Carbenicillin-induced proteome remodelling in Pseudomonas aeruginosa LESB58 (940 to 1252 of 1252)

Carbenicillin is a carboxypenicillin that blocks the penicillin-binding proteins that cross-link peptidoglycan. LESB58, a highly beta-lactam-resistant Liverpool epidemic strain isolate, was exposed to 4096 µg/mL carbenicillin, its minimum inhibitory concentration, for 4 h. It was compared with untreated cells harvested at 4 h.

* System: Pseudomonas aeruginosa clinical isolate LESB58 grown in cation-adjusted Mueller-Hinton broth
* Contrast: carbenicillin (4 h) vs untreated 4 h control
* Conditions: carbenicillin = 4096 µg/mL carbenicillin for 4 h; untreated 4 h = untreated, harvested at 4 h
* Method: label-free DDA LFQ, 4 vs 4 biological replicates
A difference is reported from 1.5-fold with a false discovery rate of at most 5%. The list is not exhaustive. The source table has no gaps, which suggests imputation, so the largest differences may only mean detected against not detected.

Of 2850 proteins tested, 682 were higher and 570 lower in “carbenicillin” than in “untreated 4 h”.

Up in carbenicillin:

| symbol | protein | factor |
| --- | --- | --- |
| PA1560 | Uncharacterized protein | 1.9x |
| flgL | Flagellar hook-associated protein type 3 FlgL | 1.9x |
| PA2983 | Probable tolQ-type transport protein | 1.9x |
| coq7 | 3-demethoxyubiquinol 3-hydroxylase | 1.9x |
| metN2 | Methionine import ATP-binding protein MetN 2 | 1.9x |
| zipA | Cell division protein ZipA | 1.9x |
| ubiA | 4-hydroxybenzoate octaprenyltransferase | 1.9x |
| pal | Peptidoglycan-associated lipoprotein | 1.9x |
| pslD | PslD | 1.9x |
| ccoO1 | Cytochrome c oxidase, cbb3-type, CcoO subunit | 1.9x |
| PA2901 | DUF4398 domain-containing protein | 1.9x |
| mqo1 | Probable malate:quinone oxidoreductase 1 | 1.9x |
| bfiS | histidine kinase | 1.9x |
| rlpA | Endolytic peptidoglycan transglycosylase RlpA | 1.9x |
| PA5251 | Small-conductance mechanosensitive channel | 1.9x |
| PA2562 | RcnB family protein | 1.9x |
| PA1057 | Na+/H+ antiporter subunit E | 1.9x |
| PA3641 | Probable amino acid permease | 1.9x |
| PA4011 | Phosphatidic acid phosphatase type 2/haloperoxidase domain-containing protein | 1.9x |
| PA3768 | Probable metallo-oxidoreductase | 1.9x |
| cbrA | histidine kinase | 1.9x |
| pssA | CDP-diacylglycerol--serine O-phosphatidyltransferase | 1.9x |
| PA3040 | DUF883 domain-containing protein | 1.9x |
| fdnG | Formate dehydrogenase-O, major subunit | 1.9x |
| PA3239 | VacJ family lipoprotein | 1.9x |
| PA4218 | Probable transporter | 1.9x |
| ccoN1 | cytochrome-c oxidase | 1.9x |
| PA2895 | Anti-sigma factor SbrR | 1.9x |
| PA3463 | UPF0270 protein PA3463 | 1.9x |
| kdpC | Potassium-transporting ATPase KdpC subunit | 1.9x |
| lptD | LPS-assembly protein LptD | 1.9x |
| PA3602 | Glutamate synthase domain-containing protein | 1.9x |
| PA4656 | TIGR01777 family protein | 1.9x |
| corA | Magnesium transport protein CorA | 1.9x |
| PA5362 | HlyC/CorC family transporter | 1.9x |
| PA4372 | Imelysin-like domain-containing protein | 1.9x |
| PA2857 | Probable ATP-binding component of ABC transporter | 1.9x |
| atpA | ATP synthase subunit alpha | 1.9x |
| murG | UDP-N-acetylglucosamine--N-acetylmuramyl-(pentapeptide) pyrophosphoryl-undecaprenol N-acetylglucosamine transferase | 1.9x |
| ftsH | ATP-dependent zinc metalloprotease FtsH | 1.9x |
| PA1053 | Glycine zipper 2TM domain-containing protein | 1.9x |
| nuoC | NADH-quinone oxidoreductase subunit C/D | 1.9x |
| PA3226 | Probable hydrolase | 1.9x |
| PA2063 | T6SS Phospholipase effector Tle1-like catalytic domain-containing protein | 1.9x |
| PA1658 | Type VI secretion system contractile sheath large subunit | 1.8x |
| PA2812 | Probable ATP-binding component of ABC transporter | 1.8x |
| roxS | histidine kinase | 1.8x |
| secG | Protein-export membrane protein SecG | 1.8x |
| PA5075 | Putative glutamine transport system permease protein GlnP | 1.8x |
| PA3670 | Uncharacterized protein | 1.8x |
| PA5474 | Probable metalloprotease | 1.8x |
| atpC | ATP synthase epsilon chain | 1.8x |
| PA4233 | Probable major facilitator superfamily (MFS) transporter | 1.8x |
| nqrC | Na(+)-translocating NADH-quinone reductase subunit C | 1.8x |
| PA3328 | Probable FAD-dependent monooxygenase | 1.8x |
| rsmJ | Ribosomal RNA small subunit methyltransferase J | 1.8x |
| lldD | L-lactate dehydrogenase | 1.8x |
| PA1041 | Probable outer membrane protein | 1.8x |
| PA3459 | asparagine synthase (glutamine-hydrolyzing) | 1.8x |
| PA4426 | BON domain-containing protein | 1.8x |
| PA3694 | Lipoprotein | 1.8x |
| PA4902 | Probable transcriptional regulator | 1.8x |
| nqrB | Na(+)-translocating NADH-quinone reductase subunit B | 1.8x |
| cc4 | Cytochrome c4 | 1.8x |
| ftsW | Probable peptidoglycan glycosyltransferase FtsW | 1.8x |
| PA1296 | Probable 2-hydroxyacid dehydrogenase | 1.8x |
| pslA | PslA | 1.8x |
| secY | Protein translocase subunit SecY | 1.8x |
| ubiB | Probable protein kinase UbiB | 1.8x |
| UPI0003D6056F |  | 1.8x |
| PA0370 | Ribosomal RNA small subunit methyltransferase D | 1.8x |
| PA4430 | Cytochrome b | 1.8x |
| PA0955 | Lipoprotein | 1.8x |
| lptE | LPS-assembly lipoprotein LptE | 1.8x |
| ftsE | Cell division ATP-binding protein FtsE | 1.8x |
| nqrA | Na(+)-translocating NADH-quinone reductase subunit A | 1.8x |
| PA1331 | CBS domain-containing protein | 1.8x |
| carS | Sensor protein kinase CarS | 1.8x |
| PA1051 | Probable transporter | 1.8x |
| PA2864 | DoxX family protein | 1.8x |
| mcpK | Methyl-accepting chemotaxis protein McpK | 1.8x |
| PA5052 | SPOR domain-containing protein | 1.8x |
| recB | RecBCD enzyme subunit RecB | 1.8x |
| cysE | serine O-acetyltransferase | 1.8x |
| atpD | ATP synthase subunit beta | 1.8x |
| fliF | Flagellar M-ring protein | 1.8x |
| atpH | ATP synthase subunit delta | 1.8x |
| pilF | Type IV pilus assembly protein PilF | 1.8x |
| sdhA | Succinate dehydrogenase flavoprotein subunit | 1.8x |
| PA4423 | Penicillin-binding protein activator | 1.8x |
| ubiG | Ubiquinone biosynthesis O-methyltransferase | 1.8x |
| PA4322 | AAA+ ATPase domain-containing protein | 1.8x |
| PA3844 | GST N-terminal domain-containing protein | 1.8x |
| PA5232 | Multidrug resistance protein MdtA-like alpha-helical hairpin domain-containing protein | 1.8x |
| xcpR | Type II secretion system protein E | 1.8x |
| tlpQ | Methyl-accepting chemotaxis protein TlpQ | 1.8x |
| kdpA | Potassium-transporting ATPase potassium-binding subunit | 1.8x |
| PA3677 | Probable Resistance-Nodulation-Cell Division (RND) efflux membrane fusion protein | 1.7x |
| lptA | 1-acyl-sn-glycerol-3-phosphate acyltransferase | 1.7x |
| PA1323 | DUF883 domain-containing protein | 1.7x |
| aer | Methyl-accepting chemotaxis protein Aer | 1.7x |
| PA4887 | Probable major facilitator superfamily (MFS) transporter | 1.7x |
| aotP | Arginine/ornithine transport ATP-binding protein AotP | 1.7x |
| PA4278 | SPOR domain-containing protein | 1.7x |
| PA1608 | Probable chemotaxis transducer | 1.7x |
| PA5370 | Probable major facilitator superfamily (MFS) transporter | 1.7x |
| ubiJ | Ubiquinone biosynthesis accessory factor UbiJ | 1.7x |
| motA | Chemotaxis protein MotA | 1.7x |
| PA2559 | DUF4946 domain-containing protein | 1.7x |
| fliP | Flagellar biosynthetic protein FliP | 1.7x |
| PA2776 | FAD dependent oxidoreductase domain-containing protein | 1.7x |
| opr86 | Outer membrane protein assembly factor BamA | 1.7x |
| PA4452 | STAS domain-containing protein | 1.7x |
| dctB | C4-dicarboxylate transport sensor protein DctB | 1.7x |
| PA4963 | ABC-type transport auxiliary lipoprotein component domain-containing protein | 1.7x |
| PA4578 | DUF3015 domain-containing protein | 1.7x |
| glnD | Bifunctional uridylyltransferase/uridylyl-removing enzyme | 1.7x |
| PA2725 | Probable chaperone | 1.7x |
| bfmS | histidine kinase | 1.7x |
| lptH | Lipopolysaccharide export system protein LptH | 1.7x |
| pilO | Type IV pilus inner membrane component PilO | 1.7x |
| ubiH | UbiH protein | 1.7x |
| cysA | Sulfate/thiosulfate import ATP-binding protein CysA | 1.7x |
| hmuV | Hemin import ATP-binding protein HmuV | 1.7x |
| fecA | Fe(III) dicitrate transport protein FecA | 1.7x |
| recN | DNA repair protein RecN | 1.7x |
| ccmA | Cytochrome c biogenesis ATP-binding export protein CcmA | 1.7x |
| tatA | Sec-independent protein translocase protein TatA | 1.7x |
| atpG | ATP synthase gamma chain | 1.7x |
| hemA | Glutamyl-tRNA reductase | 1.7x |
| PA5005 | Probable carbamoyl transferase | 1.7x |
| PA0319 | DNA-binding protein | 1.7x |
| icmP | Insulin-cleaving metalloproteinase outer membrane protein | 1.7x |
| PA1442 | Flagellar protein FliL | 1.7x |
| cysZ | Sulfate transporter CysZ | 1.7x |
| PA5074 | Probable ATP-binding component of ABC transporter | 1.7x |
| betA | Oxygen-dependent choline dehydrogenase | 1.7x |
| PA4014 | CidA/LrgA family protein | 1.7x |
| PA4788 | MaoC-like domain-containing protein | 1.7x |
| PA2345 | FAD/NAD(P)-binding domain-containing protein | 1.7x |
| PA1965 | Lipoprotein | 1.7x |
| PA4830 | Thioesterase domain-containing protein | 1.7x |
| pstA | Phosphate transport system permease protein PstA | 1.7x |
| PA2927 | Alpha/beta hydrolase | 1.7x |
| pxpA3 | 5-oxoprolinase subunit A 3 | 1.6x |
| PA1926 | YcaO domain-containing protein | 1.6x |
| PA4131 | Probable iron-sulfur protein | 1.6x |
| kdpB | Potassium-transporting ATPase ATP-binding subunit | 1.6x |
| PA1011 | Outer membrane protein assembly factor BamC | 1.6x |
| pstB | Phosphate import ATP-binding protein PstB | 1.6x |
| PA0946 | DUF2066 domain-containing protein | 1.6x |
| PA1550 | FixH family protein | 1.6x |
| PA4667 | TPR repeat-containing protein PA4667 | 1.6x |
| PA1737 | Probable 3-hydroxyacyl-CoA dehydrogenase | 1.6x |
| bamE | Outer membrane protein assembly factor BamE | 1.6x |
| PA0076 | Type VI secretion system-associated protein TagF | 1.6x |
| PA4606 | CstA N-terminal domain-containing protein | 1.6x |
| ubiE | Ubiquinone/menaquinone biosynthesis C-methyltransferase UbiE | 1.6x |
| PA5340 | Lipoprotein | 1.6x |
| PA4645 | Probable purine/pyrimidine phosphoribosyl transferase | 1.6x |
| oprC | Copper transport outer membrane porin OprC | 1.6x |
| rnhA | Ribonuclease HI | 1.6x |
| PA3575 | Cytochrome b561 bacterial/Ni-hydrogenase domain-containing protein | 1.6x |
| PA2760 | Probable outer membrane protein | 1.6x |
| aotQ | Histidine/lysine/arginine/ornithine transport system permease protein HisQ | 1.6x |
| mraZ | Transcriptional regulator MraZ | 1.6x |
| PA3838 | Probable ATP-binding component of ABC transporter | 1.6x |
| pctC | Methyl-accepting chemotaxis protein PctC | 1.6x |
| PA4058 | Lipoprotein | 1.6x |
| PA2533 | Probable sodium:alanine symporter | 1.6x |
| PA3672 | Probable ATP-binding component of ABC transporter | 1.6x |
| aruI | Probable 2-ketoarginine decarboxylase AruI | 1.6x |
| nuoB | NADH-quinone oxidoreductase subunit B | 1.6x |
| PA4633 | Probable chemotaxis transducer | 1.6x |
| PA2800 | VacJ family lipoprotein | 1.6x |
| cobN | Aerobic cobaltochelatase subunit CobN | 1.6x |
| cynS | Cyanate hydratase | 1.6x |
| PA1271 | Probable tonB-dependent receptor | 1.6x |
| PA1288 | Probable outer membrane protein | 1.6x |
| ambC | AmbC | 1.6x |
| rpoS | RNA polymerase sigma factor RpoS | 1.6x |
| PA4974 | Probable outer membrane protein | 1.6x |
| hemH | Ferrochelatase | 1.6x |
| PA0380 | Sulfur carrier protein ThiS | 1.5x |
| acsA2 | Acetyl-coenzyme A synthetase 2 | 1.5x |
| PA1814 | Methyltransferase type 11 domain-containing protein | 1.5x |
| PA0065 | 5'-nucleotidase | 1.5x |
| PA1054 | Probable NADH dehydrogenase | 1.5x |
| fimV | Motility hub protein FimV | 1.5x |
| waaA | 3-deoxy-D-manno-octulosonic acid transferase | 1.5x |
| putP | Sodium/proline symporter | 1.5x |
| pilJ | Protein PilJ | 1.5x |
| cioA | Cyanide insensitive terminal oxidase | 1.5x |
| PA5528 | Tim44-like domain-containing protein | 1.5x |
| oprG | Outer membrane protein OprG | 1.5x |
| algC | Phosphomannomutase/phosphoglucomutase | 1.5x |
| nuoA2 | NADH-quinone oxidoreductase subunit A 2 | 1.5x |
| fliS | Flagellar secretion chaperone FliSB | 1.5x |
| dauB | NAD(P)H-dependent anabolic L-arginine dehydrogenase DauB | 1.5x |
| PA2737 | HTH merR-type domain-containing protein | 1.5x |
| PA0467 | GST N-terminal domain-containing protein | 1.5x |
| algP | Transcriptional regulatory protein AlgP | 1.5x |
| nuoG | NADH-quinone oxidoreductase subunit G | 1.5x |
| PA5346 | HDOD domain-containing protein | 1.5x |
| PA2660 | Patatin-like phospholipase family protein | 1.5x |
| PA3923 | DUF1302 domain-containing protein | 1.5x |
| opdO | Pyroglutatmate porin OpdO | 1.5x |
| nalD | NalD | 1.5x |
| prmB | Ribosomal protein uL3 glutamine methyltransferase | 1.5x |
| nuoF | NADH-quinone oxidoreductase subunit F | 1.5x |
| PA5441 | Outer membrane assembly lipoprotein YfiO | 1.5x |
| PA0045 | Curli production assembly/transport component CsgG | 1.5x |

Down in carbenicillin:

| symbol | description | factor |
| --- | --- | --- |
| tsf | Elongation factor Ts | 1.6x |
| gpmI | 2,3-bisphosphoglycerate-independent phosphoglycerate mutase | 1.6x |
| PA2631 | Probable acetyl transferase | 1.6x |
| astE | Succinylglutamate desuccinylase | 1.6x |
| PA1159 | Probable cold-shock protein | 1.6x |
| PA5226 | TIGR02449 family protein | 1.6x |
| accB | Biotin carboxyl carrier protein of acetyl-CoA carboxylase | 1.6x |
| rimM | Ribosome maturation factor RimM | 1.6x |
| hom | Homoserine dehydrogenase | 1.6x |
| PA1624 | Uncharacterized protein PA1624 | 1.6x |
| PA0805 | DUF3509 domain-containing protein | 1.6x |
| dapB | 4-hydroxy-tetrahydrodipicolinate reductase | 1.6x |
| PA3808 | Uncharacterized protein PA3808 | 1.6x |
| thrC | Threonine synthase | 1.6x |
| fliN | Flagellar motor switch protein FliN | 1.6x |
| PA4015 | MaoC-like domain-containing protein | 1.6x |
| gacA | Response regulator GacA | 1.6x |
| PA5507 | Isochorismatase-like domain-containing protein | 1.6x |
| PA1204 | NAD(P)H-dependent FMN reductase PA1204 | 1.6x |
| lysS | Lysine--tRNA ligase | 1.6x |
| glnK | Nitrogen regulatory protein P-II 2 | 1.6x |
| PA5190 | Probable nitroreductase | 1.6x |
| PA2552 | 3-sulfinopropanoyl-CoA desulfinase | 1.6x |
| PA0657 | Uncharacterized AAA domain-containing protein ycf46 | 1.6x |
| tyrS2 | Tyrosine--tRNA ligase 2 | 1.6x |
| purH | Bifunctional purine biosynthesis protein PurH | 1.6x |
| liuB | Methylcrotonyl-CoA carboxylase, beta-subunit | 1.6x |
| PA1039 | UPF0225 protein PA1039 | 1.6x |
| desT | DesT | 1.6x |
| accC | Biotin carboxylase | 1.6x |
| UPI00006D864A |  | 1.6x |
| PA2331 | Carboxymuconolactone decarboxylase-like domain-containing protein | 1.6x |
| gatC | Glutamyl-tRNA(Gln) amidotransferase subunit C | 1.6x |
| PA2813 | Glutathione S-transferase GstB | 1.6x |
| PA2523 | Probable two-component response regulator | 1.6x |
| pheT | Phenylalanine--tRNA ligase beta subunit | 1.6x |
| PA0937 | DUF2058 domain-containing protein | 1.6x |
| UPI000188FCAE |  | 1.6x |
| cysS | Cysteine--tRNA ligase | 1.6x |
| PA4440 | Thioesterase domain-containing protein | 1.6x |
| PA2971 | Large ribosomal RNA subunit accumulation protein YceD | 1.6x |
| PA3979 | DUF1820 family protein | 1.6x |
| ilvE | Branched-chain-amino-acid aminotransferase | 1.6x |
| PA1036 | Uncharacterized protein | 1.6x |
| nadK | NAD kinase | 1.6x |
| PA1830 | SCP2 domain-containing protein | 1.6x |
| metG | Methionine--tRNA ligase | 1.6x |
| ftnA | Bacterial ferritin | 1.6x |
| proS | Proline--tRNA ligase | 1.6x |
| ilvD | Dihydroxy-acid dehydratase | 1.6x |
| lipA | Lipoyl synthase | 1.6x |
| rpsJ | Small ribosomal subunit protein uS10 | 1.6x |
| pcm | Protein-L-isoaspartate O-methyltransferase | 1.6x |
| alkT | Rubredoxin-NAD(+) reductase | 1.6x |
| sucD | Succinate--CoA ligase [ADP-forming] subunit alpha | 1.6x |
| serA | D-3-phosphoglycerate dehydrogenase | 1.6x |
| trmJ | tRNA (cytidine/uridine-2'-O-)-methyltransferase TrmJ | 1.5x |
| ltaE | Low specificity L-threonine aldolase | 1.5x |
| PA0317 | D-2-hydroxyglutarate dehydrogenase | 1.5x |
| rpsO | Small ribosomal subunit protein uS15 | 1.5x |
| gltR | Transcriptional regulatory protein GltR | 1.5x |
| algQ | Transcriptional regulatory protein AlgQ | 1.5x |
| argG | Argininosuccinate synthase | 1.5x |
| folP | Dihydropteroate synthase | 1.5x |
| pdxB | Erythronate-4-phosphate dehydrogenase | 1.5x |
| guaA | GMP synthase [glutamine-hydrolyzing] | 1.5x |
| pdxJ | Pyridoxine 5'-phosphate synthase | 1.5x |
| rlmM | Ribosomal RNA large subunit methyltransferase M | 1.5x |
| htpG | Chaperone protein HtpG | 1.5x |
| roxR | RoxR | 1.5x |
| metZ | O-succinylhomoserine sulfhydrylase | 1.5x |
| PA0902 | Low specificity L-threonine aldolase | 1.5x |
| PA0848 | Thioredoxin peroxidase | 1.5x |
| rpmD | Large ribosomal subunit protein uL30 | 1.5x |
| iscS | Cysteine desulfurase IscS | 1.5x |
| PA5303 | RidA family protein | 1.5x |
| PA3618 | CinA C-terminal domain-containing protein | 1.5x |
| dut | Deoxyuridine 5'-triphosphate nucleotidohydrolase | 1.5x |
| amgR | DNA-binding dual transcriptional regulator OmpR | 1.5x |
| purM | Phosphoribosylformylglycinamidine cyclo-ligase | 1.5x |
| PA2797 | STAS domain-containing protein | 1.5x |
| PA2530 | Metalloprotease TldD/E C-terminal domain-containing protein | 1.5x |
| tesB | Acyl-CoA thioesterase 2 | 1.5x |
| lysC | Aspartokinase | 1.5x |
| PA4061 | Thioredoxin | 1.5x |
| hscA | Chaperone protein HscA homolog | 1.5x |
| nrdR | Transcriptional repressor NrdR | 1.5x |
| pyrE | Orotate phosphoribosyltransferase | 1.5x |
| thrS | Threonine--tRNA ligase | 1.5x |
| ribB | 3,4-dihydroxy-2-butanone 4-phosphate synthase | 1.5x |
| lysA | Diaminopimelate decarboxylase | 1.5x |
| coaE | Dephospho-CoA kinase | 1.5x |
| exsC | Transcriptional anti-antiactivator ExsC | 1.5x |
| PA1852 | DUF3509 domain-containing protein | 1.5x |
| rpmF | Large ribosomal subunit protein bL32 | 1.5x |
| PA1640 | PNPLA domain-containing protein | 1.5x |
| murA | UDP-N-acetylglucosamine 1-carboxyvinyltransferase | 1.5x |
| iscR | IscR | 1.5x |
| PA3611 | Secreted protein | 1.5x |
| PA3664 | ArsC family reductase | 1.5x |
| valS | Valine--tRNA ligase | 1.5x |